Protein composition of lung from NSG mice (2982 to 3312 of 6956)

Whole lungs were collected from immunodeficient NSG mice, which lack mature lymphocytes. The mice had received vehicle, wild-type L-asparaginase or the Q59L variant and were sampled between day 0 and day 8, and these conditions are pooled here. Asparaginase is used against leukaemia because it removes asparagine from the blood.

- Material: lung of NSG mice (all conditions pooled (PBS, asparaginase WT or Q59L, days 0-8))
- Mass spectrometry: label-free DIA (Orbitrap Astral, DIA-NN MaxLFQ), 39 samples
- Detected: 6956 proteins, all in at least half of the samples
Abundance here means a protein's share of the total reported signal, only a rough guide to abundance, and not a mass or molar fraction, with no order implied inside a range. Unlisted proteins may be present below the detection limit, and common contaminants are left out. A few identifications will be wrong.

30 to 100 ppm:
{"Gene name": "Aacs", "Description": "Acetoacetyl-CoA synthetase"}
{"Gene name": "Aamdc", "Description": "Mth938 domain-containing protein"}
{"Gene name": "Abca8b", "Description": "ABC-type organic anion transporter ABCA8B"}
{"Gene name": "Abcb1a", "Description": "ATP-dependent translocase ABCB1"}
{"Gene name": "Abcd1", "Description": "ATP-binding cassette sub-family D member 1"}
{"Gene name": "Abcg2", "Description": "Broad substrate specificity ATP-binding cassette transporter ABCG2"}
{"Gene name": "Acad12", "Description": "Acyl-Coenzyme A dehydrogenase family, member 12"}
{"Gene name": "Acp2", "Description": "Lysosomal acid phosphatase"}
{"Gene name": "Acss2", "Description": "Acetyl-coenzyme A synthetase, cytoplasmic"}
{"Gene name": "Actr1b", "Description": "Beta-centractin"}
{"Gene name": "Adgrl2", "Description": "Adhesion G protein-coupled receptor L2"}
{"Gene name": "Aebp1", "Description": "Adipocyte enhancer-binding protein 1"}
{"Gene name": "Akr1c13", "Description": "Aldo-keto reductase family 1 member C13"}
{"Gene name": "Akt1", "Description": "RAC-alpha serine/threonine-protein kinase"}
{"Gene name": "Alg10b", "Description": "Dol-P-Glc:Glc(2)Man(9)GlcNAc(2)-PP-Dol alpha-1,2-glucosyltransferase"}
{"Gene name": "Ampd3", "Description": "AMP deaminase 3"}
{"Gene name": "Amph", "Description": "Amphiphysin"}
{"Gene name": "Ap3s2", "Description": "AP-3 complex subunit sigma-2"}
{"Gene name": "Aqr", "Description": "RNA helicase aquarius"}
{"Gene name": "Arf2", "Description": "ADP-ribosylation factor 2"}
{"Gene name": "Arglu1", "Description": "Arginine and glutamate-rich protein 1"}
{"Gene name": "Arhgap22", "Description": "Rho GTPase-activating protein 22"}
{"Gene name": "Arhgap27", "Description": "Rho GTPase-activating protein 27"}
{"Gene name": "Arhgap45", "Description": "Rho GTPase-activating protein 45"}
{"Gene name": "Arhgap5", "Description": "Rho GTPase-activating protein 5"}
{"Gene name": "Arhgap6", "Description": "Rho GTPase-activating protein 6"}
{"Gene name": "Arhgef17", "Description": "Rho guanine nucleotide exchange factor 17"}
{"Gene name": "Arhgef26", "Description": "Rho guanine nucleotide exchange factor 26"}
{"Gene name": "Arhgef6", "Description": "Rho guanine nucleotide exchange factor 6"}
{"Gene name": "Arid1a", "Description": "AT-rich interactive domain-containing protein 1A"}
{"Gene name": "Armc6", "Description": "Armadillo repeat-containing protein 6"}
{"Gene name": "Armc8", "Description": "Armadillo repeat-containing protein 8"}
{"Gene name": "Ascc1", "Description": "Activating signal cointegrator 1 complex subunit 1"}
{"Gene name": "Asrgl1", "Description": "Isoaspartyl peptidase/L-asparaginase"}
{"Gene name": "Atg5", "Description": "Autophagy protein 5"}
{"Gene name": "Atxn2l", "Description": "Ataxin-2-like protein"}
{"Gene name": "Babam1", "Description": "BRISC and BRCA1-A complex member 1"}
{"Gene name": "Baiap2l1", "Description": "BAR/IMD domain-containing adapter protein 2-like 1"}
{"Gene name": "Bcap29", "Description": "B-cell receptor-associated protein 29"}
{"Gene name": "Bccip", "Description": "BRCA2 and CDKN1A-interacting protein"}
{"Gene name": "Bcl10", "Description": "B-cell lymphoma/leukemia 10"}
{"Gene name": "Bcs1l", "Description": "Mitochondrial chaperone BCS1"}
{"Gene name": "Bicd2", "Description": "Protein bicaudal D homolog 2"}
{"Gene name": "Birc6", "Description": "Dual E2 ubiquitin-conjugating enzyme/E3 ubiquitin-protein ligase BIRC6"}
{"Gene name": "Bnip2", "Description": "BCL2/adenovirus E1B 19 kDa protein-interacting protein 2"}
{"Gene name": "Brd4", "Description": "Bromodomain-containing protein 4"}
{"Gene name": "Bzw2", "Description": "eIF5-mimic protein 1"}
{"Gene name": "C4bpa", "Description": "C4b-binding protein"}
{"Gene name": "C6", "Description": "Complement component C6"}
{"Gene name": "Camp", "Description": "Cathelicidin antimicrobial peptide"}
{"Gene name": "Carm1", "Description": "Histone-arginine methyltransferase CARM1"}
{"Gene name": "Cbl", "Description": "E3 ubiquitin-protein ligase CBL"}
{"Gene name": "Cbx5", "Description": "Chromobox protein homolog 5"}
{"Gene name": "Ccdc127", "Description": "Coiled-coil domain-containing protein 127"}
{"Gene name": "Ccs", "Description": "Copper chaperone for superoxide dismutase"}
{"Gene name": "Cd38", "Description": "ADP-ribosyl cyclase/cyclic ADP-ribose hydrolase 1"}
{"Gene name": "Cdk14", "Description": "Cyclin-dependent kinase 14"}
{"Gene name": "Cdk2", "Description": "Cyclin-dependent kinase 2"}
{"Gene name": "Cdk4", "Description": "Cyclin-dependent kinase 4"}
{"Gene name": "Ces2e", "Description": "Pyrethroid hydrolase Ces2e"}
{"Gene name": "Chlsn", "Description": "Cholesin"}
{"Gene name": "Chp1", "Description": "Calcineurin B homologous protein 1"}
{"Gene name": "Cldn3", "Description": "Claudin-3"}
{"Gene name": "Clec16a", "Description": "Protein CLEC16A"}
{"Gene name": "Cmtr1", "Description": "Cap-specific mRNA (nucleoside-2'-O-)-methyltransferase 1"}
{"Gene name": "Cog4", "Description": "Conserved oligomeric Golgi complex subunit 4"}
{"Gene name": "Cog7", "Description": "Conserved oligomeric Golgi complex subunit 7"}
{"Gene name": "Col4a6", "Description": "Collagen, type IV, alpha 6"}
{"Gene name": "Commd9", "Description": "COMM domain-containing protein 9"}
{"Gene name": "Cpb2", "Description": "Carboxypeptidase B2"}
{"Gene name": "Cpeb4", "Description": "Cytoplasmic polyadenylation element-binding protein 4"}
{"Gene name": "Crispld2", "Description": "Cysteine-rich secretory protein LCCL domain-containing 2"}
{"Gene name": "Crlf3", "Description": "Cytokine receptor-like factor 3"}
{"Gene name": "Csnk1e", "Description": "Casein kinase I isoform epsilon"}
{"Gene name": "Ctdp1", "Description": "RNA polymerase II subunit A C-terminal domain phosphatase"}
{"Gene name": "Ctdsp1", "Description": "Carboxy-terminal domain RNA polymerase II polypeptide A small phosphatase 1"}
{"Gene name": "Cyb5b", "Description": "Cytochrome b5 type B"}
{"Gene name": "Cybc1", "Description": "Cytochrome b-245 chaperone 1"}
{"Gene name": "Cyp2a5", "Description": "Cytochrome P450 2A5"}
{"Gene name": "D2hgdh", "Description": "D-2-hydroxyglutarate dehydrogenase, mitochondrial"}
{"Gene name": "Dap3", "Description": "Small ribosomal subunit protein mS29"}
{"Gene name": "Dbn1", "Description": "Drebrin"}
{"Gene name": "Dctn6", "Description": "Dynactin subunit 6"}
{"Gene name": "Dennd10", "Description": "DENN domain-containing protein 10"}
{"Gene name": "Dglucy", "Description": "D-glutamate cyclase, mitochondrial"}
{"Gene name": "Dlgap4", "Description": "Disks large-associated protein 4"}
{"Gene name": "Dnajc10", "Description": "DnaJ homolog subfamily C member 10"}
{"Gene name": "Dnase2", "Description": "Deoxyribonuclease-2-alpha"}
{"Gene name": "Dock6", "Description": "Dedicator of cytokinesis protein 6"}
{"Gene name": "Dock8", "Description": "Dedicator of cytokinesis protein 8"}
{"Gene name": "Dpy19l1", "Description": "Protein C-mannosyl-transferase DPY19L1"}
{"Gene name": "Efl1", "Description": "Elongation factor-like GTPase 1"}
{"Gene name": "Eif2b4", "Description": "Translation initiation factor eIF2B subunit delta"}
{"Gene name": "Eif2b5", "Description": "Translation initiation factor eIF2B subunit epsilon"}
{"Gene name": "Epb41l3", "Description": "Band 4.1-like protein 3"}
{"Gene name": "Evl", "Description": "Ena/VASP-like protein"}
{"Gene name": "Exosc10", "Description": "Exosome complex component 10"}
{"Gene name": "Exosc9", "Description": "Exosome complex component RRP45"}
{"Gene name": "F3", "Description": "Tissue factor"}
{"Gene name": "F5", "Description": "Coagulation factor V"}
{"Gene name": "Fam234a", "Description": "Protein FAM234A"}
{"Gene name": "Fam91a1", "Description": "Protein FAM91A1"}
{"Gene name": "Far1", "Description": "Fatty acyl-CoA reductase 1"}
{"Gene name": "Fbxo22", "Description": "F-box only protein 22"}
{"Gene name": "Fbxo4", "Description": "F-box only protein 4"}
{"Gene name": "Fcgrt", "Description": "IgG receptor FcRn large subunit p51"}
{"Gene name": "Fdxr", "Description": "NADPH:adrenodoxin oxidoreductase, mitochondrial"}
{"Gene name": "Fmo3", "Description": "Flavin-containing monooxygenase 3"}
{"Gene name": "Fryl", "Description": "FRY like transcription coactivator"}
{"Gene name": "Fyb1", "Description": "FYN-binding protein 1"}
{"Gene name": "Gbf1", "Description": "Golgi-specific brefeldin A-resistance guanine nucleotide exchange factor 1"}
{"Gene name": "Gdpd1", "Description": "Lysophospholipase D GDPD1"}
{"Gene name": "Get4", "Description": "Golgi to ER traffic protein 4 homolog"}
{"Gene name": "Gfer", "Description": "FAD-linked sulfhydryl oxidase ALR"}
{"Gene name": "Glmp", "Description": "Glycosylated lysosomal membrane protein"}
{"Gene name": "Gm2a", "Description": "Ganglioside GM2 activator"}
{"Gene name": "Gnaz", "Description": "Guanine nucleotide-binding protein G(z) subunit alpha"}
{"Gene name": "Golga4", "Description": "Golgin subfamily A member 4"}
{"Gene name": "Gopc", "Description": "Golgi-associated PDZ and coiled-coil motif-containing protein"}
{"Gene name": "Gpat4", "Description": "Glycerol-3-phosphate acyltransferase 4"}
{"Gene name": "Gpm6a", "Description": "Neuronal membrane glycoprotein M6-a"}
{"Gene name": "Gsk3a", "Description": "Glycogen synthase kinase-3 alpha"}
{"Gene name": "Gsk3b", "Description": "Glycogen synthase kinase-3 beta"}
{"Gene name": "Gstm3", "Description": "Glutathione S-transferase Mu 3"}
{"Gene name": "Gstm7", "Description": "Glutathione S-transferase Mu 7"}
{"Gene name": "Gtf3c4", "Description": "General transcription factor 3C polypeptide 4"}
{"Gene name": "Gvin1", "Description": "Interferon-induced very large GTPase 1"}
{"Gene name": "H2-Q9", "Description": "H-2 class I histocompatibility antigen, Q9 alpha chain"}
{"Gene name": "Hbs1l", "Description": "HBS1-like protein"}
{"Gene name": "Hdhd3", "Description": "Haloacid dehalogenase-like hydrolase domain-containing protein 3"}
{"Gene name": "Hint3", "Description": "Adenosine 5'-monophosphoramidase HINT3"}
{"Gene name": "Hk2", "Description": "Hexokinase-2"}
{"Gene name": "Hmcn1", "Description": "Hemicentin-1"}
{"Gene name": "Hs2st1", "Description": "Heparan sulfate 2-O-sulfotransferase 1"}
{"Gene name": "Hspa13", "Description": "Heat shock 70 kDa protein 13"}
{"Gene name": "Ica1", "Description": "Islet cell autoantigen 1"}
{"Gene name": "Ifi35", "Description": "Interferon-induced 35 kDa protein homolog"}
{"Gene name": "Igf2r", "Description": "Cation-independent mannose-6-phosphate receptor"}
{"Gene name": "Il36b", "Description": "Interleukin-36 beta"}
{"Gene name": "Il6st", "Description": "Interleukin-6 receptor subunit beta"}
{"Gene name": "Inpp1", "Description": "Inositol polyphosphate 1-phosphatase"}
{"Gene name": "Ipo9", "Description": "Importin-9"}
{"Gene name": "Irgm1", "Description": "Immunity-related GTPase family M protein 1"}
{"Gene name": "Itga5", "Description": "Integrin alpha-5"}
{"Gene name": "Itgav", "Description": "Integrin alpha-V"}
{"Gene name": "Itgax", "Description": "Integrin alpha-X"}
{"Gene name": "Itpkb", "Description": "Kinase"}
{"Gene name": "Itpr3", "Description": "Inositol 1,4,5-trisphosphate-gated calcium channel ITPR3"}
{"Gene name": "Jak1", "Description": "Tyrosine-protein kinase JAK1"}
{"Gene name": "Klkb1", "Description": "Plasma kallikrein"}
{"Gene name": "Larp7", "Description": "La-related protein 7"}
{"Gene name": "Lars2", "Description": "Probable leucine--tRNA ligase, mitochondrial"}
{"Gene name": "Lemd2", "Description": "LEM domain-containing protein 2"}
{"Gene name": "Lgalsl", "Description": "Galectin-related protein"}
{"Gene name": "Lmf2", "Description": "Lipase maturation factor 2"}
{"Gene name": "Lpcat1", "Description": "Lysophosphatidylcholine acyltransferase 1"}
{"Gene name": "Lpl", "Description": "Lipoprotein lipase"}
{"Gene name": "Lrp5", "Description": "Low-density lipoprotein receptor-related protein 5"}
{"Gene name": "Lrpap1", "Description": "Alpha-2-macroglobulin receptor-associated protein"}
{"Gene name": "Lsm12", "Description": "Protein LSM12"}
{"Gene name": "Ltbp2", "Description": "Latent-transforming growth factor beta-binding protein 2"}
{"Gene name": "Luzp1", "Description": "Leucine zipper protein 1"}
{"Gene name": "Man2b1", "Description": "Lysosomal alpha-mannosidase"}
{"Gene name": "Mark3", "Description": "MAP/microtubule affinity-regulating kinase 3"}
{"Gene name": "Mbl2", "Description": "Mannose-binding protein C"}
{"Gene name": "Mcm2", "Description": "DNA replication licensing factor MCM2"}
{"Gene name": "Mcm3", "Description": "DNA replication licensing factor MCM3"}
{"Gene name": "Mcm5", "Description": "DNA replication licensing factor MCM5"}
{"Gene name": "Mfn1", "Description": "Mitofusin-1"}
{"Gene name": "Mindy2", "Description": "Ubiquitin carboxyl-terminal hydrolase MINDY-2"}
{"Gene name": "Mlec", "Description": "Malectin"}
{"Gene name": "Mmgt1", "Description": "ER membrane protein complex subunit 5"}
{"Gene name": "Mpc2", "Description": "Mitochondrial pyruvate carrier 2"}
{"Gene name": "Mrc2", "Description": "C-type mannose receptor 2"}
{"Gene name": "Mrpl15", "Description": "Large ribosomal subunit protein uL15m"}
{"Gene name": "Mrps24", "Description": "Small ribosomal subunit protein uS3m"}
{"Gene name": "Mrto4", "Description": "mRNA turnover protein 4 homolog"}
{"Gene name": "Msh2", "Description": "DNA mismatch repair protein Msh2"}
{"Gene name": "Msrb3", "Description": "Methionine-R-sulfoxide reductase B3, mitochondrial"}
{"Gene name": "Mthfsl", "Description": "5-formyltetrahydrofolate cyclo-ligase"}
{"Gene name": "Mtmr2", "Description": "Phosphatidylinositol-3,5-bisphosphate 3-phosphatase MTMR2"}
{"Gene name": "Naa16", "Description": "N-alpha-acetyltransferase 16, NatA auxiliary subunit"}
{"Gene name": "Naalad2", "Description": "N-acetylated-alpha-linked acidic dipeptidase 2"}
{"Gene name": "Nbas", "Description": "Neuroblastoma amplified sequence"}
{"Gene name": "Nbeal1", "Description": "Neurobeachin like 1"}
{"Gene name": "Ndrg2", "Description": "Protein NDRG2"}
{"Gene name": "Nelfb", "Description": "Negative elongation factor B"}
{"Gene name": "Nenf", "Description": "Neudesin"}
{"Gene name": "Nfu1", "Description": "NFU1 iron-sulfur cluster scaffold homolog, mitochondrial"}
{"Gene name": "Nhlrc3", "Description": "NHL repeat-containing protein 3"}
{"Gene name": "Nisch", "Description": "Nischarin"}
{"Gene name": "Nqo1", "Description": "NAD(P)H dehydrogenase [quinone] 1"}
{"Gene name": "Nudcd1", "Description": "NudC domain-containing protein 1"}
{"Gene name": "Nudt14", "Description": "Uridine diphosphate glucose pyrophosphatase NUDT14"}
{"Gene name": "Nudt16", "Description": "U8 snoRNA-decapping enzyme"}
{"Gene name": "Nudt4", "Description": "Diphosphoinositol polyphosphate phosphohydrolase 2"}
{"Gene name": "Nup210", "Description": "Nuclear pore membrane glycoprotein 210"}
{"Gene name": "Nup214", "Description": "Nuclear pore complex protein Nup214"}
{"Gene name": "Nup58", "Description": "Nucleoporin p58/p45"}
{"Gene name": "Ociad1", "Description": "OCIA domain-containing protein 1"}
{"Gene name": "Olfm4", "Description": "Olfactomedin-4"}
{"Gene name": "Osbpl2", "Description": "Oxysterol-binding protein-related protein 2"}
{"Gene name": "Pafah1b3", "Description": "Platelet-activating factor acetylhydrolase IB subunit alpha1"}
{"Gene name": "Pak4", "Description": "Serine/threonine-protein kinase PAK 4"}
{"Gene name": "Pcp4l1", "Description": "Purkinje cell protein 4-like protein 1"}
{"Gene name": "Pcyt2", "Description": "Ethanolamine-phosphate cytidylyltransferase"}
{"Gene name": "Pef1", "Description": "Peflin"}
{"Gene name": "Pfdn5", "Description": "Prefoldin subunit 5"}
{"Gene name": "Pgk2", "Description": "Phosphoglycerate kinase 2"}
{"Gene name": "Phactr4", "Description": "Phosphatase and actin regulator 4"}
{"Gene name": "Phc2", "Description": "Polyhomeotic-like protein 2"}
{"Gene name": "Phyhd1", "Description": "Phytanoyl-CoA dioxygenase domain-containing protein 1"}
{"Gene name": "Pid1", "Description": "PTB-containing, cubilin and LRP1-interacting protein"}
{"Gene name": "Pin4", "Description": "Peptidyl-prolyl cis-trans isomerase NIMA-interacting 4"}
{"Gene name": "Pitrm1", "Description": "Presequence protease, mitochondrial"}
{"Gene name": "Plaur", "Description": "Urokinase plasminogen activator surface receptor"}
{"Gene name": "Plbd2", "Description": "Putative phospholipase B-like 2"}
{"Gene name": "Plekha2", "Description": "Pleckstrin homology domain-containing family A member 2"}
{"Gene name": "Plin2", "Description": "Perilipin-2"}
{"Gene name": "Plin4", "Description": "Perilipin-4"}
{"Gene name": "Pmpcb", "Description": "Mitochondrial-processing peptidase subunit beta"}
{"Gene name": "Poldip2", "Description": "Polymerase delta-interacting protein 2"}
{"Gene name": "Polr2e", "Description": "DNA-directed RNA polymerases I, II, and III subunit RPABC1"}
{"Gene name": "Ppm1g", "Description": "Protein phosphatase 1G"}
{"Gene name": "Ppp1r18", "Description": "Phostensin"}
{"Gene name": "Ppp1r21", "Description": "Protein phosphatase 1 regulatory subunit 21"}
{"Gene name": "Ppp2r1b", "Description": "Serine/threonine-protein phosphatase 2A 65 kDa regulatory subunit A beta isoform"}
{"Gene name": "Ppp6c", "Description": "Serine/threonine-protein phosphatase 6 catalytic subunit"}
{"Gene name": "Pqbp1", "Description": "Polyglutamine-binding protein 1"}
{"Gene name": "Praf2", "Description": "PRA1 family protein 2"}
{"Gene name": "Prelid1", "Description": "PRELI domain-containing protein 1, mitochondrial"}
{"Gene name": "Prkci", "Description": "Protein kinase C iota type"}
{"Gene name": "Prkra", "Description": "Interferon-inducible double-stranded RNA-dependent protein kinase activator A"}
{"Gene name": "Prpf31", "Description": "U4/U6 small nuclear ribonucleoprotein Prp31"}
{"Gene name": "Prpf38b", "Description": "Pre-mRNA-splicing factor 38B"}
{"Gene name": "Prrc1", "Description": "Protein PRRC1"}
{"Gene name": "Psme3", "Description": "Proteasome activator complex subunit 3"}
{"Gene name": "Q6PIU9", "Description": "Uncharacterized protein FLJ45252 homolog"}
{"Gene name": "Q8WUR0", "Description": "Protein C19orf12 homolog"}
{"Gene name": "Q9D937", "Description": "Uncharacterized protein C11orf98 homolog"}
{"Gene name": "Qsox1", "Description": "Sulfhydryl oxidase 1"}
{"Gene name": "Rab34", "Description": "Ras-related protein Rab-34"}
{"Gene name": "Rab6b", "Description": "Ras-related protein Rab-6B"}
{"Gene name": "Rabepk", "Description": "Rab9 effector protein with kelch motifs"}
{"Gene name": "Ranbp3", "Description": "Ran-binding protein 3"}
{"Gene name": "Rap2a", "Description": "Ras-related protein Rap-2a"}
{"Gene name": "Rbp4", "Description": "Retinol-binding protein 4"}
{"Gene name": "Rhot1", "Description": "Mitochondrial Rho GTPase 1"}
{"Gene name": "Rnf214", "Description": "RING finger protein 214"}
{"Gene name": "Rprd1b", "Description": "Regulation of nuclear pre-mRNA domain-containing protein 1B"}
{"Gene name": "Rps24", "Description": "Small ribosomal subunit protein eS24"}
{"Gene name": "Rps27l", "Description": "Small ribosomal subunit protein eS27-like"}
{"Gene name": "Rptor", "Description": "Regulatory-associated protein of mTOR"}
{"Gene name": "Rtf1", "Description": "RNA polymerase-associated protein RTF1 homolog"}
{"Gene name": "Rusf1", "Description": "RUS family member 1"}
{"Gene name": "Rwdd1", "Description": "RWD domain-containing protein 1"}
{"Gene name": "Safb2", "Description": "Scaffold attachment factor B2"}
{"Gene name": "Sccpdh", "Description": "Saccharopine dehydrogenase-like oxidoreductase"}
{"Gene name": "Sdf2l1", "Description": "Stromal cell-derived factor 2-like protein 1"}
{"Gene name": "Sec16a", "Description": "Protein transport protein Sec16A"}
{"Gene name": "Seh1l", "Description": "Nucleoporin SEH1"}
{"Gene name": "Serpina3i", "Description": "Serine (or cysteine) peptidase inhibitor, clade A, member 3I"}
{"Gene name": "Serpina3m", "Description": "Serine protease inhibitor A3M"}
{"Gene name": "Sestd1", "Description": "SEC14 domain and spectrin repeat-containing protein 1"}
{"Gene name": "Sf1", "Description": "Splicing factor 1"}
{"Gene name": "Shc1", "Description": "SHC-transforming protein 1"}
{"Gene name": "Shroom3", "Description": "Protein Shroom3"}
{"Gene name": "Sik3", "Description": "Serine/threonine-protein kinase SIK3"}
{"Gene name": "Skic3", "Description": "Superkiller complex protein 3"}
{"Gene name": "Slain2", "Description": "SLAIN motif-containing protein 2"}
{"Gene name": "Slc25a42", "Description": "Mitochondrial coenzyme A transporter SLC25A42"}
{"Gene name": "Slc33a1", "Description": "Acetyl-coenzyme A transporter 1"}
{"Gene name": "Slc9a1", "Description": "Sodium/hydrogen exchanger 1"}
{"Gene name": "Sltm", "Description": "SAFB-like transcription modulator"}
{"Gene name": "Smad2", "Description": "Mothers against decapentaplegic homolog 2"}
{"Gene name": "Smarcb1", "Description": "SWI/SNF-related matrix-associated actin-dependent regulator of chromatin subfamily B member 1"}
{"Gene name": "Smtn", "Description": "Smoothelin"}
{"Gene name": "Snap29", "Description": "Synaptosomal-associated protein 29"}
{"Gene name": "Specc1", "Description": "Cytospin-B"}
{"Gene name": "Sra1", "Description": "Steroid receptor RNA activator 1"}
{"Gene name": "Srsf9", "Description": "Serine/arginine-rich splicing factor 9"}
{"Gene name": "Ssh3", "Description": "Protein phosphatase Slingshot homolog 3"}
{"Gene name": "Stab1", "Description": "Stabilin-1"}
{"Gene name": "Stat5a", "Description": "Signal transducer and activator of transcription 5A"}
{"Gene name": "Stat6", "Description": "Signal transducer and transcription activator 6"}
{"Gene name": "Stau1", "Description": "Double-stranded RNA-binding protein Staufen homolog 1"}
{"Gene name": "Stk4", "Description": "Serine/threonine-protein kinase 4"}
{"Gene name": "Strip1", "Description": "Striatin-interacting protein 1"}
{"Gene name": "Stx18", "Description": "Syntaxin-18"}
{"Gene name": "Stx3", "Description": "Syntaxin-3"}
{"Gene name": "Stx8", "Description": "Syntaxin-8"}
{"Gene name": "Sult1a1", "Description": "Sulfotransferase 1A1"}
{"Gene name": "Synpo2", "Description": "Synaptopodin-2"}
{"Gene name": "Tbc1d17", "Description": "TBC1 domain family member 17"}
{"Gene name": "Tbc1d9b", "Description": "TBC1 domain family member 9B"}
{"Gene name": "Tbrg4", "Description": "FAST kinase domain-containing protein 4"}
{"Gene name": "Tcof1", "Description": "Treacle protein"}
{"Gene name": "Tex264", "Description": "Testis-expressed protein 264 homolog"}
{"Gene name": "Thoc1", "Description": "THO complex subunit 1"}
{"Gene name": "Tmem30a", "Description": "Cell cycle control protein 50A"}
{"Gene name": "Tmem41b", "Description": "Transmembrane protein 41B"}
{"Gene name": "Tmem63a", "Description": "Mechanosensitive cation channel TMEM63A"}
{"Gene name": "Tnfaip2", "Description": "Tumor necrosis factor alpha-induced protein 2"}
{"Gene name": "Tomm34", "Description": "Mitochondrial import receptor subunit TOM34"}
{"Gene name": "Tpcn1", "Description": "Two pore calcium channel protein 1"}
{"Gene name": "Tpk1", "Description": "Thiamine pyrophosphokinase 1"}
{"Gene name": "Trappc1", "Description": "Trafficking protein particle complex subunit 1"}
{"Gene name": "Trim56", "Description": "E3 ubiquitin-protein ligase TRIM56"}
{"Gene name": "Trir", "Description": "Telomerase RNA component interacting RNase"}
{"Gene name": "Tspan14", "Description": "Tetraspanin-14"}
{"Gene name": "Ube2b", "Description": "Ubiquitin-conjugating enzyme E2 B"}
{"Gene name": "Ube4a", "Description": "Ubiquitin conjugation factor E4 A"}
{"Gene name": "Ufc1", "Description": "Ubiquitin-fold modifier-conjugating enzyme 1"}
{"Gene name": "Uros", "Description": "Uroporphyrinogen-III synthase"}
{"Gene name": "Usp24", "Description": "Ubiquitin carboxyl-terminal hydrolase 24"}
{"Gene name": "Vcan", "Description": "Versican core protein"}
{"Gene name": "Vps13a", "Description": "Intermembrane lipid transfer protein VPS13A"}
{"Gene name": "Vps33b", "Description": "Vacuolar protein sorting-associated protein 33B"}
{"Gene name": "Vps52", "Description": "Vacuolar protein sorting-associated protein 52 homolog"}
{"Gene name": "Vti1b", "Description": "Vesicle transport through interaction with t-SNAREs homolog 1B"}
{"Gene name": "Wdr11", "Description": "WD repeat-containing protein 11"}
{"Gene name": "Wdr44", "Description": "WD repeat-containing protein 44"}
{"Gene name": "Wdr82", "Description": "WD repeat-containing protein 82"}
{"Gene name": "Wipf3", "Description": "WAS/WASL-interacting protein family member 3"}
{"Gene name": "Wipi1", "Description": "WD repeat domain phosphoinositide-interacting protein 1"}
{"Gene name": "Xab2", "Description": "Pre-mRNA-splicing factor SYF1"}
{"Gene name": "Xpo5", "Description": "Exportin-5"}
{"Gene name": "Xpot", "Description": "Exportin-T"}
{"Gene name": "Zbtb8os", "Description": "Protein archease"}
{"Gene name": "Zc3h18", "Description": "Zinc finger CCCH domain-containing protein 18"}
{"Gene name": "Zfyve19", "Description": "Abscission/NoCut checkpoint regulator"}